PE 16:0_22:6

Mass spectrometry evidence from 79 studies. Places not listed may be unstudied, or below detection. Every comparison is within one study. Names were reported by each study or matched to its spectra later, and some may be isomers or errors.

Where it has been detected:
  blood plasma (Homo sapiens)  10 studies
  blood plasma (Mus musculus)  7 studies
  liver (Mus musculus)  6 studies
  heart (Mus musculus)  3 studies
  left ventricle (Homo sapiens)  2 studies
  MDA-MB-231 cells (Homo sapiens)  2 studies
  brain (Mus musculus)  2 studies
  ear skin (Mus musculus)  2 studies
  feces (Mus musculus)  2 studies
  bone marrow-derived macrophages (Mus musculus)  2 studies
  cerebrum (Mus musculus)  2 studies
  right ventricle (Ovis aries)  2 studies
  1771 cells (Canis lupus familiaris)  1 study
  17CM98 cells (Canis lupus familiaris)  1 study
  Abram cells (Canis lupus familiaris)  1 study
  Angus cells (Canis lupus familiaris)  1 study
  Bliley cells (Canis lupus familiaris)  1 study
  CML10C2 cells (Canis lupus familiaris)  1 study
  CML6M cells (Canis lupus familiaris)  1 study
  CMT12 cells (Canis lupus familiaris)  1 study
  CMT27 cells (Canis lupus familiaris)  1 study
  CTAC cells (Canis lupus familiaris)  1 study
  Cindy-HSA cells (Canis lupus familiaris)  1 study
  D17 cells (Canis lupus familiaris)  1 study
  DH82 cells (Canis lupus familiaris)  1 study
  Den-HSA cells (Canis lupus familiaris)  1 study
  Gracie cells (Canis lupus familiaris)  1 study
  HMPOS cells (Canis lupus familiaris)  1 study
  Jones cells (Canis lupus familiaris)  1 study
  Kinsey cells (Canis lupus familiaris)  1 study
  McKinley cells (Canis lupus familiaris)  1 study
  Moresco cells (Canis lupus familiaris)  1 study
  Nike cells (Canis lupus familiaris)  1 study
  OS24 cells (Canis lupus familiaris)  1 study
  OSA8 cells (Canis lupus familiaris)  1 study
  PARKS cells (Canis lupus familiaris)  1 study
  SB cells (Canis lupus familiaris)  1 study
  STSA-1 cells (Canis lupus familiaris)  1 study
  Tyler1 cells (Canis lupus familiaris)  1 study
  Tyler2 cells (Canis lupus familiaris)  1 study
  Yamane cells (Canis lupus familiaris)  1 study
  skeletal muscle (Danio rerio)  1 study
  whole body (Haemonchus contortus)  1 study
  HEK293 cells (Homo sapiens)  1 study
  dried blood spots (Homo sapiens)  1 study
  blood serum (Homo sapiens)  1 study
  iPSC-derived cardiomyocytes (Homo sapiens)  1 study
  tongue (Homo sapiens)  1 study
  dedifferentiated liposarcoma cells (Homo sapiens)  1 study
  breast milk (Homo sapiens)  1 study
  subcutaneous adipose tissue (Homo sapiens)  1 study
  visceral adipose tissue (Homo sapiens)  1 study
  A375 cells (Homo sapiens)  1 study
  umbilical cord blood plasma (Homo sapiens)  1 study
  HCT116 spheroids (Homo sapiens)  1 study
  HT-29 spheroids (Homo sapiens)  1 study
  U2OS cells (Homo sapiens)  1 study
  MCF-7 cells (Homo sapiens)  1 study
  T-47D cells (Homo sapiens)  1 study
  A549 cells (Homo sapiens)  1 study
  MIA PaCa-2 cells (Homo sapiens)  1 study
  blood (Homo sapiens)  1 study
  temporal cortex (Brodmann area 38) (Homo sapiens)  1 study
  Hep3B cells (Homo sapiens)  1 study
  RCC4 cells (Homo sapiens)  1 study
  dorsolateral prefrontal cortex (Homo sapiens)  1 study
  HT-1080 cells (Homo sapiens)  1 study
  glioblastoma stem cells (Homo sapiens)  1 study
  brain (Mesocricetus auratus)  1 study
  C2C12 cells (Mus musculus)  1 study
  adrenal gland (Mus musculus)  1 study
  brown adipose tissue (Mus musculus)  1 study
  eye (Mus musculus)  1 study
  kidney (Mus musculus)  1 study
  skeletal muscle (Mus musculus)  1 study
  small intestine (Mus musculus)  1 study
  testis (Mus musculus)  1 study
  white adipose tissue (Mus musculus)  1 study
  retina (Mus musculus)  1 study
  embryonic fibroblasts (Mus musculus)  1 study
  lung airways (Mus musculus)  1 study
  lung (Mus musculus)  1 study
  lung (Mus musculus with Mycobacterium tuberculosis)  1 study
  adipose tissue (Mus musculus)  1 study
  inguinal adipose tissue (Mus musculus)  1 study
  perigonadal adipose tissue (Mus musculus)  1 study
  KPC cells (Mus musculus)  1 study
  tumor allograft (Mus musculus)  1 study
  bone marrow myeloid cells (Mus musculus)  1 study
  heart ventricle (Mus musculus)  1 study
  liver tumor (Mus musculus)  1 study
  pancreatic tumor cancer cells (Mus musculus)  1 study
  blood serum (Mus musculus)  1 study
  spinal cord (Mus musculus)  1 study
  CD8+ T cells (Mus musculus)  1 study
  spleen (Myotis lucifugus)  1 study
  spleen (Myotis lucifugus with Pseudogymnoascus destructans)  1 study
  white adipose tissue (Myotis lucifugus)  1 study
  blood plasma (Rattus norvegicus)  1 study
  gastrocnemius muscle (Rattus norvegicus)  1 study
  heart (Rattus norvegicus)  1 study
  kidney (Rattus norvegicus)  1 study
  lung (Rattus norvegicus)  1 study
  liver (Rattus norvegicus)  1 study
  brown adipose tissue (Rattus norvegicus)  1 study
  white adipose tissue (Rattus norvegicus)  1 study
  optic chiasm (Xenopus laevis)  1 study
  optic tectum (Xenopus laevis)  1 study

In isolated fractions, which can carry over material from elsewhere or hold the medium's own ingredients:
  skeletal muscle, mitochondria (Homo sapiens)  1 study
  frontal cortex, extracellular vesicles (Homo sapiens)  1 study
  endothelial cells, extracellular vesicles (Mus musculus)  1 study
  heart, mitochondria (Mus musculus)  1 study
  skeletal muscle, mitochondria (Mus musculus)  1 study
  blood plasma, lipoprotein fractions (Mus musculus)  1 study
  kidney cortex, mitochondria (Rattus norvegicus)  1 study

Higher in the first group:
  pansteatitis vs healthy, in males, in adipose tissue of wild-caught male Mozambique tilapia from Loskop Dam: 2.1-fold (n=9)
  acetylated LDL preload vs untreated, in bone marrow-derived macrophages from male C57BL/6J mice: 3-fold (n=4)
  TLR2 ligand (48 h) vs untreated, in bone marrow-derived macrophages from male C57BL/6J mice: 1.8-fold (n=4)
  TLR3 ligand (48 h) vs untreated, in bone marrow-derived macrophages from male C57BL/6J mice: 1.6-fold (n=4)
  TLR4 ligand (48 h) vs untreated, in bone marrow-derived macrophages from male C57BL/6J mice: 2-fold (n=4); this study has 3 more such comparisons
  TLR2 ligand (24 h) vs untreated, in bone marrow-derived macrophages differentiated in culture from C57BL/6J mice: 1.8-fold (n=4)
  TLR7 ligand (24 h) vs untreated, in bone marrow-derived macrophages differentiated in culture from C57BL/6J mice: 2-fold (n=4)
  TLR9 ligand (24 h) vs untreated, in bone marrow-derived macrophages differentiated in culture from C57BL/6J mice: 1.9-fold (n=4)
  TLR2 ligand (48 h) vs untreated, in bone marrow-derived macrophages differentiated in culture from C57BL/6J mice: 2.3-fold (n=4); this study has 3 more such comparisons
  TLR3 ligand (48 h) vs untreated, wild type, in bone marrow-derived macrophages from C57BL/6J mice: 1.6-fold (n=3)
  TLR4 ligand (48 h) vs untreated, wild type, in bone marrow-derived macrophages from C57BL/6J mice: 3.2-fold (n=4)
  TLR2 ligand (48 h) vs untreated, TRIF knockout, in bone marrow-derived macrophages from C57BL/6J mice: 2.8-fold (n=4)
  TLR3 ligand (48 h) vs untreated, TRIF knockout, in bone marrow-derived macrophages from C57BL/6J mice: 3.1-fold (n=4)
  TLR4 ligand (48 h) vs untreated, TRIF knockout, in bone marrow-derived macrophages from C57BL/6J mice: 2.3-fold (n=3)
  TLR2 ligand (48 h) vs untreated, in bone marrow-derived macrophages from C57BL/6J mice: 2.3-fold (n=4)
  TLR3 ligand (48 h) vs untreated, in bone marrow-derived macrophages from C57BL/6J mice: 1.6-fold (n=4)
  TLR4 ligand (48 h) vs untreated, in bone marrow-derived macrophages from C57BL/6J mice: 3.2-fold (n=4)
  TLR7 ligand (48 h) vs untreated, in bone marrow-derived macrophages from C57BL/6J mice: 2.6-fold (n=4); this study has 2 more such comparisons
  interferon-beta vs untreated, in bone marrow-derived macrophages from C57BL/6J mice, wild-type: 2.1-fold (n=4)
  interferon-gamma vs untreated, in bone marrow-derived macrophages from C57BL/6J mice, wild-type: 1.8-fold (n=4)
  TLR3 ligand vs untreated, in bone marrow-derived macrophages from C57BL/6J mice, wild-type: 2-fold (n=4)
  TLR4 ligand vs untreated, in bone marrow-derived macrophages from C57BL/6J mice, wild-type: 2.9-fold (n=4); this study has 3 more such comparisons
  12 weeks after Mycobacterium tuberculosis infection vs uninfected, in lung of adult female BALB/c mice: 2.1-fold (n=5)
  giredestrant (7 days) vs DMSO, in human MCF-7 breast cancer cells: 2.3-fold (n=4)
  giredestrant (14 days) vs DMSO, in human MCF-7 breast cancer cells: 3.6-fold (n=4)
  giredestrant (1 nM, 7 days) vs DMSO, in human MCF-7 breast cancer cells: 1.9-fold (n=4)
  oral squamous cell carcinoma vs healthy contralateral tongue tissue, in tongue epithelial tissue of oral cancer patients: 2.2-fold (n=10)

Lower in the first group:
  dnPI3K transgene (homozygous) vs non-transgenic, males, in atria of approximately 20-week-old male FVB/N mice: 1.6-fold (n=7)
  8 weeks of endurance training vs sedentary control, in blood plasma of adult male F344 rats: 1.8-fold (n=5)
  diabetic kidney disease vs healthy control, in blood plasma of adult human donors: 1.7-fold (n=15)
  TLR4 ligand (48 h) vs no ligand, both preloaded with acetylated LDL, in bone marrow-derived macrophages from male C57BL/6J mice: 2.5-fold (n=4)
  3 months after delivery vs at delivery, in breast milk of lactating women: 1.9-fold (n=44)
  CMPD1 (25 µM, 14 days) persister cells vs untreated parent cells, in human RKI1 patient-derived glioblastoma stem cells: 4.9-fold (n=3)
  chronic 10% CCl4 vs olive oil control, in liver of adult male mice: 1.6-fold (n=6)
  palbociclib (200 nM, 7 days) vs DMSO, in human MCF-7 breast cancer cells: 1.9-fold (n=4)
  10 µM complex 1 (2 h) vs DMSO, in human MDA-MB-231 breast cancer cells: 1.6-fold (n=3)